Anti-HA immunoprecipitation of BioID2-HA-Emc6 versus BioID2-HA-Sbh1 from Saccharomyces cerevisiae

Emc6 is a small membrane subunit of the endoplasmic reticulum membrane protein complex (EMC), an insertase that helps place transmembrane segments of many membrane proteins into the ER membrane. Yeast strains carrying an N-terminal BioID2-HA tag on Emc6 were lysed in mild digitonin buffer and the tagged protein was captured with an anti-HA antibody, so that stably bound partners co-purify. The control bait was Sbh1, the beta subunit of the Sec61 translocon, tagged the same way, which gives a background of ER membrane proteins to compare against.

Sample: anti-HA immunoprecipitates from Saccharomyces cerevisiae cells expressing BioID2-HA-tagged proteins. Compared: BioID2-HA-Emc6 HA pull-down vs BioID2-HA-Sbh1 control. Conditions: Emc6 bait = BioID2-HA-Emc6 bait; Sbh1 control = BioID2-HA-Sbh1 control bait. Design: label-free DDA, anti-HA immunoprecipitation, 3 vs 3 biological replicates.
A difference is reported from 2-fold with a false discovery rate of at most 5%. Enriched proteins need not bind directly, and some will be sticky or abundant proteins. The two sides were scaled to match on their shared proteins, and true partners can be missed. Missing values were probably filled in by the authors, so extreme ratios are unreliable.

Of 507 proteins compared, 2 were enriched.

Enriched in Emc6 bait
EMC1	240-fold, 3/3 agree
EMC2	7.9-fold, 3/3 agree

EMC1 and EMC2, two core subunits of the same insertase complex, co-purify strongly with the Emc6 bait, in keeping with Emc6 being an integral member of the complex. Because the control is another ER membrane protein, general ER proteins largely cancel out, so partners specific to Emc6 stand out.